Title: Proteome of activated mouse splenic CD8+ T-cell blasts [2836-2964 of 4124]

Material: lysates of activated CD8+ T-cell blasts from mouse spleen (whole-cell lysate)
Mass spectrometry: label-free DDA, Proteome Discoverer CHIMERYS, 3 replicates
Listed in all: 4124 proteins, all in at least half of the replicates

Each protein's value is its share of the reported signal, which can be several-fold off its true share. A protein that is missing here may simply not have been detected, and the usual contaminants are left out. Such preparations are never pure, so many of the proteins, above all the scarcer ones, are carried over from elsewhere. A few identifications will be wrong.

{"Rank": 2836, "Gene": "Txnl4a", "Description": "Thioredoxin-like protein 4A", "Abundance (ppm)": 11, "Found in": "3/3"}
{"Rank": 2837, "Gene": "Mrpl2", "Description": "Large ribosomal subunit protein uL2m", "Abundance (ppm)": 11, "Found in": "3/3"}
{"Rank": 2838, "Gene": "Xiap", "Description": "E3 ubiquitin-protein ligase XIAP", "Abundance (ppm)": 11, "Found in": "3/3"}
{"Rank": 2839, "Gene": "Yy1", "Description": "Transcriptional repressor protein YY1", "Abundance (ppm)": 11, "Found in": "3/3"}
{"Rank": 2840, "Gene": "Ncor1", "Description": "Nuclear receptor corepressor 1", "Abundance (ppm)": 11, "Found in": "3/3"}
{"Rank": 2841, "Gene": "Itga6", "Description": "Integrin alpha-6", "Abundance (ppm)": 11, "Found in": "3/3"}
{"Rank": 2842, "Gene": "Fam110a", "Description": "Protein FAM110A", "Abundance (ppm)": 11, "Found in": "3/3"}
{"Rank": 2843, "Gene": "Brd1", "Description": "Bromodomain-containing protein 1", "Abundance (ppm)": 11, "Found in": "3/3"}
{"Rank": 2844, "Gene": "Ndufs4", "Description": "NADH dehydrogenase [ubiquinone] iron-sulfur protein 4, mitochondrial", "Abundance (ppm)": 11, "Found in": "3/3"}
{"Rank": 2845, "Gene": "Stag1", "Description": "Cohesin subunit SA-1", "Abundance (ppm)": 11, "Found in": "3/3"}
{"Rank": 2846, "Gene": "Gramd1b", "Description": "Protein Aster-B", "Abundance (ppm)": 11, "Found in": "3/3"}
{"Rank": 2847, "Gene": "Kif14", "Description": "Kinesin-like protein KIF14", "Abundance (ppm)": 11, "Found in": "3/3"}
{"Rank": 2848, "Gene": "Mrpl3", "Description": "Large ribosomal subunit protein uL3m", "Abundance (ppm)": 11, "Found in": "3/3"}
{"Rank": 2849, "Gene": "Gtf2e1", "Description": "General transcription factor IIE subunit 1", "Abundance (ppm)": 11, "Found in": "3/3"}
{"Rank": 2850, "Gene": "Pogz", "Description": "Pogo transposable element with ZNF domain", "Abundance (ppm)": 11, "Found in": "3/3"}
{"Rank": 2851, "Gene": "Pde3b", "Description": "cGMP-inhibited 3',5'-cyclic phosphodiesterase 3B", "Abundance (ppm)": 10, "Found in": "3/3"}
{"Rank": 2852, "Gene": "Polr1d", "Description": "DNA-directed RNA polymerases I and III subunit RPAC2", "Abundance (ppm)": 10, "Found in": "3/3"}
{"Rank": 2853, "Gene": "Ndufv2", "Description": "NADH dehydrogenase [ubiquinone] flavoprotein 2, mitochondrial", "Abundance (ppm)": 10, "Found in": "3/3"}
{"Rank": 2854, "Gene": "Vps35l", "Description": "VPS35 endosomal protein-sorting factor-like", "Abundance (ppm)": 10, "Found in": "3/3"}
{"Rank": 2855, "Gene": "Klhl6", "Description": "Kelch-like protein 6", "Abundance (ppm)": 10, "Found in": "3/3"}
{"Rank": 2856, "Gene": "Riok2", "Description": "Serine/threonine-protein kinase RIO2", "Abundance (ppm)": 10, "Found in": "3/3"}
{"Rank": 2857, "Gene": "Rragc", "Description": "Ras-related GTP-binding protein C", "Abundance (ppm)": 10, "Found in": "3/3"}
{"Rank": 2858, "Gene": "Mrps16", "Description": "Small ribosomal subunit protein bS16m", "Abundance (ppm)": 10, "Found in": "3/3"}
{"Rank": 2859, "Gene": "Tbc1d2b", "Description": "TBC1 domain family member 2B", "Abundance (ppm)": 10, "Found in": "3/3"}
{"Rank": 2860, "Gene": "Sla2", "Description": "Src-like-adapter 2", "Abundance (ppm)": 10, "Found in": "3/3"}
{"Rank": 2861, "Gene": "Dpy30", "Description": "Protein dpy-30 homolog", "Abundance (ppm)": 10, "Found in": "3/3"}
{"Rank": 2862, "Gene": "Dera", "Description": "Deoxyribose-phosphate aldolase", "Abundance (ppm)": 10, "Found in": "3/3"}
{"Rank": 2863, "Gene": "Exoc2", "Description": "Exocyst complex component 2", "Abundance (ppm)": 10, "Found in": "3/3"}
{"Rank": 2864, "Gene": "Rpf1", "Description": "Ribosome production factor 1", "Abundance (ppm)": 10, "Found in": "3/3"}
{"Rank": 2865, "Gene": "Ccdc86", "Description": "Coiled-coil domain-containing protein 86", "Abundance (ppm)": 10, "Found in": "3/3"}
{"Rank": 2866, "Gene": "Bst2", "Description": "Bone marrow stromal antigen 2", "Abundance (ppm)": 10, "Found in": "3/3"}
{"Rank": 2867, "Gene": "Ints11", "Description": "Integrator complex subunit 11", "Abundance (ppm)": 10, "Found in": "3/3"}
{"Rank": 2868, "Gene": "Guf1", "Description": "Translation factor Guf1, mitochondrial", "Abundance (ppm)": 10, "Found in": "3/3"}
{"Rank": 2869, "Gene": "Ube2z", "Description": "Ubiquitin-conjugating enzyme E2 Z", "Abundance (ppm)": 10, "Found in": "3/3"}
{"Rank": 2870, "Gene": "Nufip2", "Description": "FMR1-interacting protein NUFIP2", "Abundance (ppm)": 10, "Found in": "3/3"}
{"Rank": 2871, "Gene": "Srbd1", "Description": "S1 RNA-binding domain-containing protein 1", "Abundance (ppm)": 10, "Found in": "3/3"}
{"Rank": 2872, "Gene": "Glmn", "Description": "Glomulin", "Abundance (ppm)": 10, "Found in": "3/3"}
{"Rank": 2873, "Gene": "Itsn2", "Description": "Intersectin-2", "Abundance (ppm)": 10, "Found in": "3/3"}
{"Rank": 2874, "Gene": "C3", "Description": "Complement C3", "Abundance (ppm)": 10, "Found in": "3/3"}
{"Rank": 2875, "Gene": "Nck1", "Description": "SH2/SH3 adapter protein Nck1", "Abundance (ppm)": 10, "Found in": "3/3"}
{"Rank": 2876, "Gene": "Pum1", "Description": "Pumilio homolog 1", "Abundance (ppm)": 10, "Found in": "3/3"}
{"Rank": 2877, "Gene": "Ero1b", "Description": "ERO1-like protein beta", "Abundance (ppm)": 10, "Found in": "3/3"}
{"Rank": 2878, "Gene": "B4galt1", "Description": "Beta-1,4-galactosyltransferase 1", "Abundance (ppm)": 10, "Found in": "3/3"}
{"Rank": 2879, "Gene": "Slmap", "Description": "Sarcolemmal membrane-associated protein", "Abundance (ppm)": 10, "Found in": "3/3"}
{"Rank": 2880, "Gene": "Cyth1", "Description": "Cytohesin-1", "Abundance (ppm)": 10, "Found in": "3/3"}
{"Rank": 2881, "Gene": "Ndrg3", "Description": "Protein NDRG3", "Abundance (ppm)": 10, "Found in": "3/3"}
{"Rank": 2882, "Gene": "Tanc1", "Description": "Protein TANC1", "Abundance (ppm)": 10, "Found in": "2/3"}
{"Rank": 2883, "Gene": "Trim25", "Description": "E3 ubiquitin/ISG15 ligase TRIM25", "Abundance (ppm)": 10, "Found in": "3/3"}
{"Rank": 2884, "Gene": "Exoc1", "Description": "Exocyst complex component 1", "Abundance (ppm)": 10, "Found in": "3/3"}
{"Rank": 2885, "Gene": "Sf3b5", "Description": "Splicing factor 3B subunit 5", "Abundance (ppm)": 10, "Found in": "3/3"}
{"Rank": 2886, "Gene": "Ppil2", "Description": "RING-type E3 ubiquitin-protein ligase PPIL2", "Abundance (ppm)": 10, "Found in": "3/3"}
{"Rank": 2887, "Gene": "Itgb1bp1", "Description": "Integrin beta-1-binding protein 1", "Abundance (ppm)": 10, "Found in": "3/3"}
{"Rank": 2888, "Gene": "Auh", "Description": "Methylglutaconyl-CoA hydratase, mitochondrial", "Abundance (ppm)": 10, "Found in": "3/3"}
{"Rank": 2889, "Gene": "Clpp", "Description": "ATP-dependent Clp protease proteolytic subunit, mitochondrial", "Abundance (ppm)": 10, "Found in": "3/3"}
{"Rank": 2890, "Gene": "Elp5", "Description": "Elongator complex protein 5", "Abundance (ppm)": 10, "Found in": "3/3"}
{"Rank": 2891, "Gene": "Ifi30", "Description": "Gamma-interferon-inducible lysosomal thiol reductase", "Abundance (ppm)": 10, "Found in": "3/3"}
{"Rank": 2892, "Gene": "Mettl13", "Description": "eEF1A lysine and N-terminal methyltransferase", "Abundance (ppm)": 10, "Found in": "3/3"}
{"Rank": 2893, "Gene": "Gclm", "Description": "Glutamate--cysteine ligase regulatory subunit", "Abundance (ppm)": 9.9, "Found in": "3/3"}
{"Rank": 2894, "Gene": "Prkrip1", "Description": "PRKR-interacting protein 1", "Abundance (ppm)": 9.9, "Found in": "3/3"}
{"Rank": 2895, "Gene": "Agpat3", "Description": "1-acyl-sn-glycerol-3-phosphate acyltransferase gamma", "Abundance (ppm)": 9.9, "Found in": "3/3"}
{"Rank": 2896, "Gene": "Sik3", "Description": "Serine/threonine-protein kinase SIK3", "Abundance (ppm)": 9.9, "Found in": "3/3"}
{"Rank": 2897, "Gene": "Cln5", "Description": "Bis(monoacylglycero)phosphate synthase CLN5", "Abundance (ppm)": 9.9, "Found in": "2/3"}
{"Rank": 2898, "Gene": "Rigi", "Description": "Antiviral innate immune response receptor RIG-I", "Abundance (ppm)": 9.9, "Found in": "3/3"}
{"Rank": 2899, "Gene": "Knl1", "Description": "Outer kinetochore KNL1 complex subunit KNL1", "Abundance (ppm)": 9.9, "Found in": "3/3"}
{"Rank": 2900, "Gene": "Mrpl17", "Description": "Large ribosomal subunit protein bL17m", "Abundance (ppm)": 9.9, "Found in": "3/3"}
{"Rank": 2901, "Gene": "Tbc1d10a", "Description": "TBC1 domain family member 10A", "Abundance (ppm)": 9.8, "Found in": "3/3"}
{"Rank": 2902, "Gene": "S100a4", "Description": "Protein S100-A4", "Abundance (ppm)": 9.8, "Found in": "3/3"}
{"Rank": 2903, "Gene": "Nfatc1", "Description": "Nuclear factor of activated T-cells, cytoplasmic 1", "Abundance (ppm)": 9.7, "Found in": "3/3"}
{"Rank": 2904, "Gene": "Arhgap15", "Description": "Rho GTPase-activating protein 15", "Abundance (ppm)": 9.7, "Found in": "3/3"}
{"Rank": 2905, "Gene": "Tbk1", "Description": "Serine/threonine-protein kinase TBK1", "Abundance (ppm)": 9.7, "Found in": "3/3"}
{"Rank": 2906, "Gene": "Bcas2", "Description": "Pre-mRNA-splicing factor SPF27", "Abundance (ppm)": 9.7, "Found in": "3/3"}
{"Rank": 2907, "Gene": "Txk", "Description": "Tyrosine-protein kinase TXK", "Abundance (ppm)": 9.7, "Found in": "3/3"}
{"Rank": 2908, "Gene": "Ska1", "Description": "SKA complex subunit 1", "Abundance (ppm)": 9.7, "Found in": "3/3"}
{"Rank": 2909, "Gene": "Rtn4ip1", "Description": "NAD(P)H oxidoreductase RTN4IP1, mitochondrial", "Abundance (ppm)": 9.7, "Found in": "3/3"}
{"Rank": 2910, "Gene": "Cd81", "Description": "CD81 antigen", "Abundance (ppm)": 9.7, "Found in": "3/3"}
{"Rank": 2911, "Gene": "Nin", "Description": "Ninein", "Abundance (ppm)": 9.7, "Found in": "3/3"}
{"Rank": 2912, "Gene": "Cd40lg", "Description": "CD40 ligand", "Abundance (ppm)": 9.7, "Found in": "3/3"}
{"Rank": 2913, "Gene": "Cep43", "Description": "Centrosomal protein 43", "Abundance (ppm)": 9.6, "Found in": "3/3"}
{"Rank": 2914, "Gene": "Acsl1", "Description": "Long-chain-fatty-acid--CoA ligase 1", "Abundance (ppm)": 9.6, "Found in": "3/3"}
{"Rank": 2915, "Gene": "Irf3", "Description": "Interferon regulatory factor 3", "Abundance (ppm)": 9.6, "Found in": "3/3"}
{"Rank": 2916, "Gene": "Sntb2", "Description": "Beta-2-syntrophin", "Abundance (ppm)": 9.6, "Found in": "3/3"}
{"Rank": 2917, "Gene": "Msto1", "Description": "Protein misato homolog 1", "Abundance (ppm)": 9.6, "Found in": "3/3"}
{"Rank": 2918, "Gene": "Hgh1", "Description": "Protein HGH1 homolog", "Abundance (ppm)": 9.6, "Found in": "3/3"}
{"Rank": 2919, "Gene": "Champ1", "Description": "Chromosome alignment-maintaining phosphoprotein 1", "Abundance (ppm)": 9.6, "Found in": "3/3"}
{"Rank": 2920, "Gene": "Stat5b", "Description": "Signal transducer and activator of transcription 5B", "Abundance (ppm)": 9.6, "Found in": "3/3"}
{"Rank": 2921, "Gene": "Zranb2", "Description": "Zinc finger Ran-binding domain-containing protein 2", "Abundance (ppm)": 9.5, "Found in": "3/3"}
{"Rank": 2922, "Gene": "Plgrkt", "Description": "Plasminogen receptor (KT)", "Abundance (ppm)": 9.5, "Found in": "3/3"}
{"Rank": 2923, "Gene": "Vps4a", "Description": "Vacuolar protein sorting-associated protein 4A", "Abundance (ppm)": 9.5, "Found in": "3/3"}
{"Rank": 2924, "Gene": "Ttc7a", "Description": "Tetratricopeptide repeat protein 7A", "Abundance (ppm)": 9.5, "Found in": "3/3"}
{"Rank": 2925, "Gene": "Klc1", "Description": "Kinesin light chain 1", "Abundance (ppm)": 9.5, "Found in": "3/3"}
{"Rank": 2926, "Gene": "Myef2", "Description": "Myelin expression factor 2", "Abundance (ppm)": 9.5, "Found in": "3/3"}
{"Rank": 2927, "Gene": "Abcf3", "Description": "ATP-binding cassette sub-family F member 3", "Abundance (ppm)": 9.5, "Found in": "3/3"}
{"Rank": 2928, "Gene": "Ipcef1", "Description": "Interactor protein for cytohesin exchange factors 1", "Abundance (ppm)": 9.5, "Found in": "3/3"}
{"Rank": 2929, "Gene": "Papss1", "Description": "Bifunctional 3'-phosphoadenosine 5'-phosphosulfate synthase 1", "Abundance (ppm)": 9.5, "Found in": "2/3"}
{"Rank": 2930, "Gene": "Orc1", "Description": "Origin recognition complex subunit 1", "Abundance (ppm)": 9.4, "Found in": "3/3"}
{"Rank": 2931, "Gene": "Emc8", "Description": "ER membrane protein complex subunit 8", "Abundance (ppm)": 9.4, "Found in": "3/3"}
{"Rank": 2932, "Gene": "Lsm14a", "Description": "Protein LSM14 homolog A", "Abundance (ppm)": 9.4, "Found in": "3/3"}
{"Rank": 2933, "Gene": "Bspry", "Description": "B box and SPRY domain-containing protein", "Abundance (ppm)": 9.4, "Found in": "3/3"}
{"Rank": 2934, "Gene": "Snrpc", "Description": "U1 small nuclear ribonucleoprotein C", "Abundance (ppm)": 9.4, "Found in": "3/3"}
{"Rank": 2935, "Gene": "Il6st", "Description": "Interleukin-6 receptor subunit beta", "Abundance (ppm)": 9.4, "Found in": "3/3"}
{"Rank": 2936, "Gene": "Tmem160", "Description": "Transmembrane protein 160", "Abundance (ppm)": 9.4, "Found in": "3/3"}
{"Rank": 2937, "Gene": "Dtd1", "Description": "D-aminoacyl-tRNA deacylase 1", "Abundance (ppm)": 9.3, "Found in": "3/3"}
{"Rank": 2938, "Gene": "Thoc3", "Description": "THO complex subunit 3", "Abundance (ppm)": 9.3, "Found in": "3/3"}
{"Rank": 2939, "Gene": "Mtmr2", "Description": "Phosphatidylinositol-3,5-bisphosphate 3-phosphatase MTMR2", "Abundance (ppm)": 9.3, "Found in": "3/3"}
{"Rank": 2940, "Gene": "Sfxn3", "Description": "Sideroflexin-3", "Abundance (ppm)": 9.3, "Found in": "3/3"}
{"Rank": 2941, "Gene": "Mpnd", "Description": "MPN domain-containing protein", "Abundance (ppm)": 9.3, "Found in": "3/3"}
{"Rank": 2942, "Gene": "Tmem219", "Description": "Insulin-like growth factor-binding protein 3 receptor", "Abundance (ppm)": 9.3, "Found in": "3/3"}
{"Rank": 2943, "Gene": "Snap23", "Description": "Synaptosomal-associated protein 23", "Abundance (ppm)": 9.3, "Found in": "3/3"}
{"Rank": 2944, "Gene": "Alkbh5", "Description": "RNA demethylase ALKBH5", "Abundance (ppm)": 9.3, "Found in": "3/3"}
{"Rank": 2945, "Gene": "Tnfrsf26", "Description": "Tumor necrosis factor receptor superfamily member 26", "Abundance (ppm)": 9.2, "Found in": "2/3"}
{"Rank": 2946, "Gene": "Mrpl20", "Description": "Large ribosomal subunit protein bL20m", "Abundance (ppm)": 9.2, "Found in": "3/3"}
{"Rank": 2947, "Gene": "Pi4k2a", "Description": "Phosphatidylinositol 4-kinase type 2-alpha", "Abundance (ppm)": 9.2, "Found in": "2/3"}
{"Rank": 2948, "Gene": "Nedd4l", "Description": "E3 ubiquitin-protein ligase NEDD4-like", "Abundance (ppm)": 9.2, "Found in": "3/3"}
{"Rank": 2949, "Gene": "Rpap3", "Description": "RNA polymerase II-associated protein 3", "Abundance (ppm)": 9.2, "Found in": "3/3"}
{"Rank": 2950, "Gene": "Irgm2", "Description": "Immunity-related GTPase family M protein 2", "Abundance (ppm)": 9.2, "Found in": "3/3"}
{"Rank": 2951, "Gene": "Ppm1h", "Description": "Protein phosphatase 1H", "Abundance (ppm)": 9.2, "Found in": "3/3"}
{"Rank": 2952, "Gene": "Ccs", "Description": "Copper chaperone for superoxide dismutase", "Abundance (ppm)": 9.2, "Found in": "3/3"}
{"Rank": 2953, "Gene": "Rap2a", "Description": "Ras-related protein Rap-2a", "Abundance (ppm)": 9.2, "Found in": "3/3"}
{"Rank": 2954, "Gene": "Ermp1", "Description": "Endoplasmic reticulum metallopeptidase 1", "Abundance (ppm)": 9.2, "Found in": "3/3"}
{"Rank": 2955, "Gene": "Phax", "Description": "Phosphorylated adapter RNA export protein", "Abundance (ppm)": 9.1, "Found in": "3/3"}
{"Rank": 2956, "Gene": "Stx8", "Description": "Syntaxin-8", "Abundance (ppm)": 9.1, "Found in": "3/3"}
{"Rank": 2957, "Gene": "Slbp", "Description": "Histone RNA hairpin-binding protein", "Abundance (ppm)": 9.1, "Found in": "3/3"}
{"Rank": 2958, "Gene": "Ints4", "Description": "Integrator complex subunit 4", "Abundance (ppm)": 9.1, "Found in": "3/3"}
{"Rank": 2959, "Gene": "Atpaf2", "Description": "ATP synthase mitochondrial F1 complex assembly factor 2", "Abundance (ppm)": 9.1, "Found in": "3/3"}
{"Rank": 2960, "Gene": "Slc7a3", "Description": "Cationic amino acid transporter 3", "Abundance (ppm)": 9.1, "Found in": "3/3"}
{"Rank": 2961, "Gene": "Ifih1", "Description": "Interferon-induced helicase C domain-containing protein 1", "Abundance (ppm)": 9.1, "Found in": "3/3"}
{"Rank": 2962, "Gene": "Fli1", "Description": "Friend leukemia integration 1 transcription factor", "Abundance (ppm)": 9.1, "Found in": "3/3"}
{"Rank": 2963, "Gene": "Psrc1", "Description": "Proline/serine-rich coiled-coil protein 1", "Abundance (ppm)": 9.1, "Found in": "3/3"}
{"Rank": 2964, "Gene": "LRWD1", "Description": "Leucine-rich repeat and WD repeat-containing protein 1", "Abundance (ppm)": 9.1, "Found in": "3/3"}